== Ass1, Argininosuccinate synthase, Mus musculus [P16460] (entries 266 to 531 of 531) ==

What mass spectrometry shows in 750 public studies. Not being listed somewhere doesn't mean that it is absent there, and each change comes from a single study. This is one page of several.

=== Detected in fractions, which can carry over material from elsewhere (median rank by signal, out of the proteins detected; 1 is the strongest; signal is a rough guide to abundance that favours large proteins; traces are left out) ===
liver, membranes — rank 19 of 3500 (1 study)
liver, extracellular matrix — rank 19 of 2800 (1 study)
liver, extracellular vesicles — rank 17 of 1400 (1 study)
primary hepatocytes, insoluble fraction — rank 32 of 2200 (1 study)
hepatocytes, culture medium — rank 26 of 1400 (1 study)
primary hepatocytes, culture medium — rank 74 of 2900 (1 study)
kidney, decellularized extracellular matrix — rank 16 of 110 (1 study)
bone marrow-derived dendritic cells, phagosomes — rank 74 of 2300 (1 study)
kidney, nuclear extract — rank 140 of 7200 (1 study)
liver, decellularized extracellular matrix — rank 16 of 87 (1 study)
liver, nucleus — rank 92 of 2800 (1 study)
brain and spinal cord, myelin — rank 120 of 4400 (1 study)
blood plasma, extracellular vesicles — rank 76 of 1500 (1 study)
induced regulatory T cells, cell surface — rank 110 of 2400 (1 study)
embryonic stem cells, nucleus — rank 160 of 4200 (1 study)
kidney, integral membranes — rank 120 of 1700 (1 study)
primary myoblasts, cytoplasm — rank 180 of 3800 (1 study)
bone marrow, cytoplasm — rank 290 of 7300 (1 study)
astrocytes, culture medium — rank 210 of 3400 (1 study)
brain, myelin — rank 130 of 1300 (2 studies, 79 to 190)
MH-S cells, extracellular vesicles — rank 260 of 4300 (1 study)
embryonic fibroblasts, cytoplasm — rank 180 of 2000 (1 study)
T-cell blasts, T-cell immunological synaptosomes — rank 230 of 3300 (1 study)
MIN6 cells, extracellular vesicles — rank 130 of 1100 (1 study)
kidney, extracted fraction — rank 220 of 2300 (1 study)
cultured cancer cell lines, extracellular vesicles — rank 180 of 1400 (1 study)
C2C12 cells, cytoplasm — rank 410 of 6900 (1 study)
bone marrow-derived macrophages, extracellular vesicles — rank 140 of 830 (1 study)
liver, mitochondria — rank 220 of 1800 (8 studies, middle half 120 to 270)
stem cells, chromatin — rank 340 of 4300 (1 study)
C2C12 cells, extracellular vesicles — rank 120 of 540 (1 study)
striatum synaptosomes, synaptosomes — rank 280 of 2500 (1 study)
T-cell blasts, exosomes — rank 320 of 3100 (1 study)
K7M2 cells, extracellular vesicles — rank 150 of 700 (1 study)
retina photoreceptor segments, photoreceptor segments — rank 380 of 3000 (1 study)
B16-F1 cells, extracellular vesicles — rank 260 of 1500 (1 study)
Neuro-2a cells, soluble fraction — rank 280 of 1300 (1 study)
embryonic fibroblasts, membranes — rank 500 of 3700 (1 study)
embryonic stem cells, cell surface — rank 260 of 1000 (1 study)
B16-F1R2 cells, extracellular vesicles — rank 330 of 1500 (1 study)
kidney, mitochondria — rank 340 of 1600 (1 study)
dermal microvascular endothelial cells, extracellular vesicles — rank 530 of 3300 (1 study)
hippocampus, cytosol — rank 830 of 7800 (1 study)
lung, extracellular vesicles — rank 590 of 3600 (1 study)
embryonic stem cells, cytosol — rank 570 of 3300 (1 study)
hippocampus, P2 membrane fraction — rank 530 of 2900 (1 study)
kidney tubular epithelial cells, mitochondria — rank 380 of 1400 (1 study)
E0771 LM2 cells, plasma membrane — rank 600 of 3300 (1 study)
embryonic stem cells, mitotic chromosomes — rank 590 of 3100 (1 study)
retina, membranes — rank 680 of 4200 (1 study)
small intestinal epithelial cells, cytosol — rank 740 of 4900 (1 study)
cerebral cortex, cytosol — rank 960 of 8200 (1 study)
retina outer nuclear layer, outer nuclear layer — rank 600 of 3200 (1 study)
brain microvessels, microvascular fragments — rank 1000 of 9100 (1 study)
tail tendon, soluble fraction — rank 550 of 2600 (1 study)
liver, pericentric heterochromatin — rank 510 of 2100 (1 study)
spleen, integral membranes — rank 520 of 2200 (1 study)
striatum, synaptosomes — rank 990 of 7800 (1 study)
cytotoxic T cells, extracellular vesicles — rank 450 of 1500 (1 study)
bone marrow, membranes — rank 1100 of 8500 (1 study)
cortical neurons, membranes — rank 520 of 1900 (1 study)
reprogrammed hepatocytes, culture medium — rank 490 of 1700 (1 study)
brain, synaptic vesicles — rank 690 of 3100 (1 study)
cerebral cortex, synaptosomes — rank 990 of 6400 (2 studies, 960 to 1000)
embryonic stem cells, chromatin — rank 990 of 6100 (2 studies, 930 to 1100)
brain, extracellular vesicles — rank 610 of 2100 (1 study)
pluripotent stem cells, chromatin — rank 1000 of 5600 (1 study)
hippocampus, synaptosomes — rank 990 of 5000 (3 studies, 980 to 1000)
striatum, synaptic membranes — rank 700 of 2400 (1 study)
cerebral cortex, synaptoneurosomes — rank 1400 of 8600 (1 study)
epiblast stem cells, chromatin — rank 1000 of 4000 (1 study)
embryonic stem cells, nuclear extract — rank 1100 of 3800 (1 study)
pancreas, soluble fraction — rank 1200 of 4000 (1 study)
inferior colliculus, synaptosome-enriched P2 fraction — rank 1300 of 4700 (1 study)
brain endothelial cells, extracellular vesicles — rank 1400 of 4900 (1 study)

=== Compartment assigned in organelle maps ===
cytoplasm — liver

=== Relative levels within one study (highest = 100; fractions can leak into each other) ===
liver 100, kidney 59, skeletal muscle 23, lung 19, down to spleen 16
liver 100, kidney 73, brain 8
kidney 100, spleen 13, thymus 9, lung 2
blastocyst 100, morula 11, 4-cell embryo 11, MII oocytes 10, down to late 2-cell embryo 6
cultured microglia 100, BV-2 cells 43, microglia 1
liver 100, kidney 38, brain 9
liver 100, kidney 87, large intestine 6, bone marrow 5, down to gonadal adipose tissue 1
dorsal spinal cord 100, sciatic nerve 79, paw skin 75, dorsal root ganglion 40
striatum 100, tectum 93, septum 87, frontal cortex 64, down to cerebellum 22
fractions of 4T1 cells: small extracellular vesicles 100, large extracellular vesicles 28, blebbisomes 27, motile vesicles 7, down to 2800 g pellet 7

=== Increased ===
3T3-L1 adipocytes differentiated in culture; Lactobacillus reuteri lysate vs untreated, day 8 of differentiation: 1.7× (n=4)
aorta arch of adult male Ldlr-/- mice; high-fat diet vs normal chow diet: 2.6× (n=5)
B cells purified from lymph nodes of adult C57BL/6 mice; anti-CD40 + IL-4 (40 h) vs naive: 1.5× (n=3)
B cells purified from lymph nodes of adult C57BL/6 mice; anti-IgM + anti-CD40 + IL-4 (40 h) vs naive: 2.9× (n=3)
B cells purified from lymph nodes of adult C57BL/6 mice; anti-IgM + IL-4 (40 h) vs naive: 2.8× (n=3)
blastocysts from C57BL/6J female x PWK/PhJ male mice, cultured in vitro from 8-cell embryos vs full-grown oocytes of C57BL/6J female mice; blastocyst vs full-grown oocyte: quantified only in Blastocyst (n=2)
blood plasma of C57BL/6J wild-type mice; Candida albicans infection vs naive, in wild-type mice: 30× (n=6)
blood plasma of 8-week-old C57BL/6J wild-type mice; yeast infection (72 h) vs naive, in wild-type mice: 30× (n=6)
blood plasma of haptoglobin-knockout mice; 5 days after Trypanosoma brucei brucei infection vs before infection, in haptoglobin-knockout mice: 7.2× (n=4)
cytoplasmic fraction of bone marrow cells from INR leukemic mice co-cultured with bone marrow endothelial cells; Compound 27 Elovl1 inhibitor (5 days) vs vehicle: 1.5× (n=3)
membrane fraction of bone marrow cells from INR leukemic mice co-cultured with bone marrow endothelial cells; Compound 27 Elovl1 inhibitor (7 days) vs vehicle: 2.3× (n=3)
bone marrow-derived macrophages from mice; LPS (24 h) vs untreated, wild type: 6.2× (n=3)
bone marrow-derived macrophages from mice; LPS (48 h) vs untreated, wild type: 12× (n=3)
conditioned medium (secretome) of cultured wild-type mouse bone marrow-derived macrophages; M1 polarisation vs M0, wild-type macrophages: 6.9× (n=4)
conditioned medium (secretome) of cultured c-Rel knockout mouse bone marrow-derived macrophages; M1 polarisation vs M0, c-Rel knockout macrophages: 3.7× (n=4)
bone marrow-derived macrophages differentiated in vitro with M-CSF from C57BL/6J mice; LPS (10 ng/ml, 24 h) vs untreated: 4.3× (n=4)
bone marrow-derived macrophages from C57BL/6 mice differentiated in culture with M-CSF; PGN4.9 nanoadjuvant vs no nanoadjuvant, in IL-4-polarised macrophages: 2.1× (n=3)
brain of mice; aged vs postnatal day 25: 3.8× (n=3)
brain of C57BL/6J mice; 4 weeks vs 1 week of age: 1.9× (n=9)
crude synaptic vesicle fraction from brains of mice; 3 months vs 1 month old, wild type: 2× (n=3)
crude synaptic vesicle fraction from brains of mice; 10 months vs 1 month old, wild type: 2.6× (n=3)
brown adipose tissue of adult mice; germline Ucp1 knockout vs wild type: 1.3× (n=8)
interscapular brown adipose tissue of mice; high-fat diet vs normal chow diet: 1.3× (n=4)
CD8+ T cells from mouse spleen expanded ex vivo; CpG ODN 1668 vs vehicle control: 1.6× (n=5)
activated CD8+ T cells from mice; NAE1 knockout vs wild type: 2.1× (n=4)
cultured mouse cells with wild-type ZNG1; Beng50 vs untreated, wild-type cells: quantified only in WT Beng50 (n=4)
mouse embryonic fibroblasts and early iPSC colonies during reprogramming with Yamanaka factors; CYLD-deficient vs wild-type, day 3 of reprogramming: 2.1× (n=3)
mouse embryonic fibroblasts and early iPSC colonies during reprogramming with Yamanaka factors; day 3 vs day 0 of reprogramming, CYLD-deficient: 1.8× (n=3)
immortalized mouse embryonic fibroblasts; Clpp knockout vs control, both with non-targeting siRNA: 1.8× (n=3)
immortalized mouse embryonic fibroblasts; Clpp knockout plus Lonp1 knockdown vs control: 2.3× (n=3)
chromatin purified by SPACE from 46C mouse embryonic stem cells; 2i + LIF medium vs serum + LIF medium: 1.9× (n=2)
46C mouse embryonic stem cells; 2i + LIF medium vs serum + LIF medium: 1.6× (n=2)
mouse CCE embryonic stem cells; wild-type LSD1 rescue vs Lsd1 knockout: 1.9× (n=4)
mouse CCE embryonic stem cells; catalytic-mutant LSD1 (A540E/K662A) rescue vs Lsd1 knockout: 1.3× (n=4)
mouse EPP2 pancreatic cancer cells with doxycycline-induced Cas9; Elp3 knockout vs control, both DMSO: 1.9× (n=5)
mouse EPP2 pancreatic cancer cells with doxycycline-induced Cas9; Elp3 knockout vs control, both with 50 nM rapamycin: 1.8× (n=5)
forepaws of mice; RDEB vs wild type, 10 weeks old: 3× (n=3)
hearts of 26-day-old Bud23 fl/fl mice; Bud23 knockout (Mck-Cre) vs Cre-negative littermate control: quantified only in Bud23 knockout (n=3)
immortalized adult-derived mouse microglial (IMG) cells; LPS (24 h) vs untreated, in wild type cells: 3.1× (n=3)
immortalized adult-derived mouse microglial (IMG) cells; LPS (24 h) vs untreated, in Kdm5b knockout cells: 3.1× (n=3)
immortalized bone-marrow-derived macrophages from mice; Pam3CSK4 (100 ng/mL, 6 h) vs untreated: 1.5× (n=3)
immortalized bone-marrow-derived macrophages from mice; extracellular Kdo2-lipid A (1 ng/mL, 24 h) vs untreated: 1.9× (n=3)
immortalized bone-marrow-derived macrophages from mice; transfected Kdo2-lipid A (1 ng/mL, 24 h) vs untreated: 1.7× (n=3)
immortalized bone-marrow-derived macrophages from mice; Pam3CSK4 priming then transfected Kdo2-lipid A vs untreated: 2.3× (n=3)
J774.2 mouse macrophage cells; Mycobacterium tuberculosis infection (MOI 5, 24 h) vs uninfected: 2.6× (n=3)
kidney of C57BL/6J mice; 4 weeks vs 1 week of age: 2.5× (n=10)
whole lenses of postnatal day 1 C57BL/6J mice vs whole lenses of embryonic day 15.5 C57BL/6J mice; postnatal day 1 vs embryonic day 15.5, wild type: 1.8× (n=3)
whole lenses of postnatal day 30 C57BL/6J mice vs whole lenses of postnatal day 1 C57BL/6J mice; postnatal day 30 vs postnatal day 1, wild type: 3.1× (n=3)
leukemia stem cell-enriched GFP+Kit+ bone marrow cells from mice transplanted with LSK cells transduced with an oncogene; AML1-ETO-driven vs MLL-AF9-driven leukemia: 5.8× (n=4)
liver of C57BL/6J mice; 4 weeks vs 1 week of age: 6× (n=10)
cytoplasmic fraction of livers from 3-month-old C57BL/6 mice; p62 S351A knock-in vs p62 wild type, both with hepatocyte Atg7 knockout: 2.2×
cytoplasmic fraction of livers from 3-month-old C57BL/6 mice; p62 T352A knock-in vs p62 wild type, both with hepatocyte Atg7 knockout: 3×
liver of mice; long-acting glucagon analogue vs vehicle, chow diet: 2.1× (n=4)
mouse macrophages in culture; Neisseria OMVs (50 µg/mL, 24 h) vs PBS: 2.9× (n=3)
mouse mammary tumour cells with a conditional p38a (Mapk14) allele, SILAC-labelled cultures; p38a deletion (4-hydroxytamoxifen) vs ethanol vehicle: 1.6× (n=7)
mouse MH22a hepatoma cells; tirapazamine-resistant subline (kept in 5 µM tirapazamine) vs parental line: 1.4× (n=3)
CD11b-positive microglia isolated from cerebrum of mice; APP NL-G-F knock-in vs wild type, 12 months old: 1.7× (n=3)
acutely isolated (CD11b MACS) microglia from mice; Cln3Δex7/8 homozygous vs control, at 12 months of age: 2.6× (n=4)
purified monocytic myeloid-derived suppressor cells differentiated ex vivo from bone marrow of C57BL/6 mice vs ex vivo differentiated bone marrow-derived myeloid cells of C57BL/6 mice cultured in B16F0-MCSF conditioned medium; monocytic MDSC vs TAM: 3.7× (n=3)
MutuDC dendritic cell line from mouse; CpG vs mock: quantified only in CpG (n=3)
MutuDC dendritic cell line from mouse; bafilomycin A1 vs mock: quantified only in BafA1 (n=3)
neural stem cells differentiated in culture from mouse E14 embryonic stem cells; Mettl9 knockout vs wild type: 2.6× (n=3)
preosteoclasts derived from mouse bone marrow cells cultured with M-CSF; RANKL vs no RANKL, both with M-CSF and arginine: 1.7× (n=4)
primary hepatocytes isolated from liver of adult male C57BL/6NTac mice and 2D-cultured vs liver of adult male C57BL/6NTac mice; 24 h 2D culture of primary hepatocytes vs whole liver: 2× (n=8)
mouse RAW264.7 macrophage cell line; IFN-γ and LPS (24 h) vs untreated: 83× (n=3, technical repeats)
mouse RAW264.7 macrophage cell line; IL-4 (48 h) vs untreated: 3.1× (n=3, technical repeats)
phagosomes isolated from RAW264.7 mouse macrophages; IFN-γ activation vs resting: 7.7× (n=3)
neural retina of mice; AdipoR1 knockout vs wild type: 1.8× (n=6)
retinas of young adult C57BL/6J mice raised in the dark until P28 then in cyclic light; rd10 retinal degeneration vs wild type: 2.6× (n=6)
right ventricle of mice; Pkp2 conditional knockout vs control: 2× (n=5)
sorted male germ cells from mouse testis; round spermatids vs late diplotene spermatocytes: 15× (n=3)
sciatic nerve of C57BL/6J mice; 14-week-old vs 4-week-old females: 2.4× (n=3)
back skin of adult mice; imiquimod with vehicle gel vs vehicle gel only: 2.3× (n=6)
spleen of C57BL/6J mice; 4 weeks vs 1 week of age: 2.6× (n=10)
superior mesenteric artery of 14-week-old mice; smooth muscle-specific LRP1 knockout vs wild type: quantified only in LRP1 knockout (n=4)
tears of adult female mice; corneal abrasion (18 h) vs basal, in Pax6+/+ mice: 1.6× (n=5)
tears of adult male mice; corneal abrasion (18 h) vs basal, in Pax6+/- mutant mice: 1.9× (n=5)
testes of adult mice; Mov10l1 conditional knockout vs littermate control: 1.9× (n=5)
in vitro differentiated Th17 T cells from mouse; Stat3 S727 mutant vs wild type: 2× (n=4)
in vitro polarised CD4+ T cells from spleen and lymph nodes of mice; HDAC1 knockout vs wild type, under classical Th2 polarisation: 1.5× (n=4)

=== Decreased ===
conditioned medium of lethally irradiated mouse 3T3-J2 fibroblast feeder cells; low-quality vs standard-quality feeder layer, medium at 6 h: 3.3× (n=3)
conditioned medium of lethally irradiated mouse 3T3-J2 fibroblast feeder cells; low-quality vs standard-quality feeder layer, medium at 16 h: 1.8× (n=3)
splenic CD23+ B cells from mice, purified and stimulated in vitro; TLR9 ligand added vs none, in wild-type B cells stimulated with anti-IgM and anti-CD40: 4.1× (n=4)
splenic CD23+ B cells from mice, purified and stimulated in vitro; TLR9 ligand added vs none, in Rock1 knockout B cells stimulated with anti-IgM and anti-CD40: 4.6× (n=4)
single pre-implantation mouse embryos; CPT1 inhibitor vs none, both under mTOR inhibitor for 5 days: 1.7× (n=4)
bone marrow-derived macrophages differentiated in vitro with M-CSF from C57BL/6J mice; LPS plus dexamethasone vs LPS alone (24 h): 1.9× (n=4)
sorted CD45-intermediate B220-intermediate IgM-negative pro- and pre-B cell precursors from bone marrow of mice; leukemia with heterozygous mutant IL7R vs control pro/pre-B cells: 2× (n=3)
myelin purified from brains of mice; Fa2h knockout vs wild type, at 13 months of age: 2× (n=3)
naive CD4 T cells sorted from lymph nodes of mice; Cct8 knockout vs wild type, resting: 2.2× (n=3)
primary CD4+ T cells from mice transduced with an empty vector; CD3/CD28 activation for 48 h vs non-stimulated, empty vector: 1.7× (n=4)
CD8+ T cells from wild-type mice; CD3/CD28 stimulation for 48 h vs not stimulated, Foxk1 knockout: 2× (n=4)
EpCAM+ colonic epithelial cells sorted from distal colon of C57BL/6 mice; wild-type C. rodentium-attached cells (6 dpi) vs uninfected: 1.3× (n=3)
EpCAM+ colonic epithelial cells sorted from distal colon of C57BL/6 mice; CRM12 C. rodentium-attached cells (6 dpi) vs uninfected: 1.3× (n=3)
astrocytes cultured from postnatal cerebral cortex of C57BL/6J mice; EGF + bFGF vs bFGF alone (10-day culture): 3.1× (n=4)
mouse embryonic stem cells (E14TG2a) differentiated towards epiblast-like cells; 24 h of epiblast-like cell induction vs untreated: 1.7× (n=4)
mouse embryonic stem cells (E14TG2a) differentiated towards epiblast-like cells; 48 h of epiblast-like cell induction vs untreated: 3.6× (n=4)
mouse embryonic stem cells (E14TG2a) differentiated towards epiblast-like cells; 72 h of epiblast-like cell induction vs untreated: 5.3× (n=4)
mouse E14Tg2a embryonic stem cells; serum/LIF steady state vs 2iL ground state: 2.9× (n=3)
mouse E14Tg2a embryonic stem cells; epiblast-like stem cells (72 h) vs 2iL ground state: 2.8× (n=3)
mouse E14Tg2a embryonic stem cells; 2iL to serum/LIF for 1 day vs 2iL: 1.6× (n=3)
mouse E14Tg2a embryonic stem cells; 2iL to serum/LIF for 3 days vs 2iL: 2.6× (n=3); this study has 2 more such comparisons
female 1.8 XX mouse embryonic stem cells; XO vs XX wild type: 2.2× (n=6)
mouse E14 embryonic stem cells; mTOR inhibitor (48 h) vs untreated: 2.2× (n=3)
mouse CCE embryonic stem cells; Lsd1 knockout vs wild type: 2.3× (n=4)
epiblast-like cells differentiated for 48 h from mouse J1 embryonic stem cells vs naive mouse J1 embryonic stem cells cultured in 2i/LIF; epiblast-like cells (48 h differentiation) vs naive embryonic stem cells, both wild type: 2.9× (n=3)
secretome of cultured mouse dermal fibroblasts; Fbn1 G234D/G234D homozygous mutant vs wild type: 1.8× (n=3)
mouse embryonic stem cell-derived gastruloids; 48 h vs 0 h: 2.1× (n=3)
mouse embryonic stem cell-derived gastruloids; 72 h vs 0 h: 2× (n=3)
mouse embryonic stem cell-derived gastruloids; 96 h vs 0 h: 1.9× (n=3)
mouse embryonic stem cell-derived gastruloids; 120 h vs 0 h: 3× (n=3)
Hoxb8-immortalized myeloid progenitors from C57BL/6 mice differentiated into macrophages in culture; CCDC134 knockout vs control sgRen: 1.9× (n=4)
neutrophils differentiated from mouse Hoxb8 cells for 4 days vs mouse Hoxb8 cell-derived progenitors, before differentiation; day 4 neutrophils vs day 0 progenitors, control cells: 1.8× (n=3)
immortalized adult-derived mouse microglial (IMG) cells; Kdm5b knockout pool vs wild type, both with LPS for 24 h: 1.6× (n=3)
immortalized bone-marrow-derived macrophages from mice; extracellular lipid IVa vs extracellular Kdo2-lipid A (1 ng/mL, 24 h): 1.9× (n=3)
inguinal white adipose tissue of adult male C57BL/6J mice; high-fat diet-induced obesity vs chow-fed control: 3.6× (n=5)
intestinal epithelial cells isolated from the colon of mice; wild-type Citrobacter rodentium infection vs uninfected: 1.5× (n=2)
mini-gut organoids grown from mouse Lgr5+ intestinal stem cells in Matrigel; differentiated enterocyte-like state (Wnt inhibition with IWP-2) vs crypt-like state (Wnt stimulation with CHIR99021): 2.7× (n=3)
mini-gut organoids grown in Matrigel from mouse Lgr5+ intestinal stem cells; differentiated (Wnt inhibition, IWP-2) vs crypt-like (Wnt stimulation, CHIR99021): 2.6× (n=3)
kidney lysosomal fractions of mice; AEP knockout vs wild type: 1.5× (n=3)
kidney of adult mice; unilateral ureteral obstruction vs sham operation: 9.5× (n=5)
extracted fraction of kidneys from mice; Pkd1nl/nl vs wild type: 2.7× (n=4)
mitochondria isolated from liver of adult C3H/HeJ mice; DEN-induced tumor vs saline-treated liver: 3.7× (n=8)
mitochondria isolated from liver of adult C3H/HeJ mice; DEN-induced tumor vs nontumor tissue of DEN-treated mice: 3.1× (n=9)
livers of 5-week-old HyD-LIR flox/flox mice; hepatocyte-specific HyD-LIR-Venus expression (Alb-Cre) vs HyD-LIR flox/flox control without Cre: 3.9×
liver of C57BL/6N-background mice; Apc/Smad4 intestinal cancer cachexia vs wild-type littermates, females: 1.5× (n=2)
liver of C57BL/6N-background mice; Apc/Smad4 intestinal cancer cachexia vs wild-type littermates, males: 1.7× (n=2)
liver of BALB/c nude mice; SEKI melanoma xenograft cachexia vs tumour-free controls, females: 1.5× (n=2)
liver of mice; CDAHFD vs regular chow: 1.5× (n=6)
liver of LAP-tTA/tetO-MYC mice; MYC-driven hepatocellular carcinoma (MYC on) vs normal liver (MYC off): 7.6× (n=9)
liver of mice; HPRT1 DsiRNA lipid nanoparticles vs no lipid nanoparticles, wild type: 1.5× (n=3)
liver of mice; advanced NASH (fibrotic) vs normal: 2.1× (n=8)
peptidisc membrane protein library from liver of mice; high-fat diet with ethanol in drinking water vs untreated: 3.4× (n=3)
cytoplasmic fraction of livers from 3-month-old C57BL/6 mice; hepatocyte-specific Atg7 knockout vs control: 4.5×
cytoplasmic fraction of livers from 3-month-old C57BL/6 mice; hepatocyte Atg7 knockout with p62 S351A vs control: 2.3×
liver of adult male CD2F1 mice; C26 tumour-bearing cachexia vs PBS control, both vehicle-treated: 1.6× (n=4)
quiescent primary lung fibroblasts from mice, grown to confluence in culture; 450 mOsm/l medium vs 350 mOsm/l control, both at 37 °C: 1.5× (n=2)
mouse embryonic fibroblast (MEF) cells; osmotic stress (sucrose 450 mosm/L, 24 h) vs control medium, both mock transfected: 1.6× (n=5)
naive CD4+ T cells purified from spleens of mice; 24 h activation with anti-CD3/CD28 vs resting, young mice: 1.9× (n=3)
oocytes isolated from mouse ovaries; postnatal day 15 vs day 10: quantified only in P10 (n=6)
sciatic nerve of 4-week-old male mice; spared nerve injury vs sham surgery, 14 days after: 1.6× (n=6)
sorted male germ cells from mouse testis; zygotene vs leptotene spermatocytes: 2× (n=3)
testis of 11-month-old male mice; human aromatase overexpression (AROM+) vs wild type: 7.4× (n=3)

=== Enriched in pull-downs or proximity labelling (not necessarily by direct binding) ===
APEX2 proximity-labelling streptavidin pull-downs from mouse C2C12 myoblasts; Twinkle-K320E-APEX2 vs empty vector: 3.7× (n=3)
anti-FLAG immunoprecipitates from mouse embryonic stem cells; tagged Ago2 pull-down vs untagged control: quantified only in Ago2 bait (n=3)
acyl-biotin exchange pull-downs from immortalized mouse bone marrow-derived macrophages; hydroxylamine-treated vs no-hydroxylamine control, LPS-stimulated cells: 3.5× (n=3)

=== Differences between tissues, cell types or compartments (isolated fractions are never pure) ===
extracellular vesicles from mouse 4T1 breast cancer cells; MoVes vs small EVs: 13× lower (n=3)
extracellular vesicles from mouse 4T1 breast cancer cells; MoVes vs large EVs: 4.5× lower (n=3)
Mus musculus; isolated brain endothelial cells vs full brain tissue: 2.5× lower (n=4)
Mus musculus; cerebellum vs frontal cortex: 2.9× lower (n=8)
Mus musculus; cTECs vs mTECs: 1.6× lower (n=3)
Mus musculus; dentate gyrus granule cells vs CA pyramidal cells: 3.1× higher (n=2)
Mus musculus; dorsal spinal cord vs dorsal root ganglia: 2.5× higher (n=6)
FACS-sorted cells from mouse embryonic stem cell-derived gastruloids; BFP-positive vs reporter-negative cells: 4.6× higher (n=3)
FACS-sorted cells from mouse embryonic stem cell-derived gastruloids; RFP-positive vs reporter-negative cells: 1.9× higher (n=3)
Mus musculus ribosomes; kidney vs liver: 2.1× lower (n=4)
Mus musculus; kidney vs brain: 8.9× higher (n=2)
Mus musculus; kidney vs brain: 4.2× higher (n=2)
Mus musculus nuclear extract; kidney vs liver, ZT4: 5.7× lower (n=3)
Mus musculus nuclear extract; kidney vs liver, ZT7: 2.7× lower (n=3)
hepatocytes sorted by CD73 and E-cadherin from mouse liver; lobule layer 8 vs lobule layer 1: 16× higher (n=5)
Mus musculus; liver vs kidney: 1.6× higher (n=4)
Mus musculus; liver vs brain: 12× higher (n=2)
Mus musculus liver; pericentric heterochromatin vs whole nuclei, liver: 8.3× lower (n=3)
Mus musculus; liver vs brain: 11× higher (n=2)
Mus musculus; lung vs kidney: 42× lower (n=3)
Mus musculus membranes; lung vs liver: 1000× lower (n=3)
Mus musculus nuclear extract; lung vs liver, ZT7: 250× lower (n=3)
Mus musculus nuclear extract; lung vs liver, ZT10: 290× lower (n=3)
Mus musculus; podocytes vs endothelial cells: 11× lower (n=5)
Mus musculus; preCFU-E vs preMegE, both wild type: 1.9× higher (n=3)
Mus musculus; outer nuclear layer vs photoreceptor segments, in control mice: 1.8× lower (n=6)
heart tissue of mice; right atrium vs right ventricle: 1.8× higher (n=3)
Mus musculus; epithelial cell-enriched fraction vs whole jejunum tissue: 2.3× lower (n=9)
Mus musculus T-cell blasts; TIS vs parental cell lysate: 1.7× higher (n=3)
Mus musculus T-cell blasts; CD8+ vs CD4+ T-cell blast lysate: 2.7× lower (n=3)
Mus musculus; thymus vs spleen: 1.7× lower (n=3)

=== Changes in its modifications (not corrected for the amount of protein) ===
S177 phosphorylation (P16460): liver of mice; long-acting glucagon analogue vs vehicle, chow diet: 2.5× higher (n=4)
S219 phosphorylation (P16460): liver of mice; long-acting glucagon analogue vs vehicle, chow diet: 2.2× higher (n=4)
T174 phosphorylation (P16460): liver of mice; long-acting glucagon analogue vs vehicle, chow diet: 4.4× higher (n=4)
T174 phosphorylation (P16460): liver of mice; long-acting glucagon analogue vs vehicle, wild type on high-fat diet: 7.1× higher (n=4)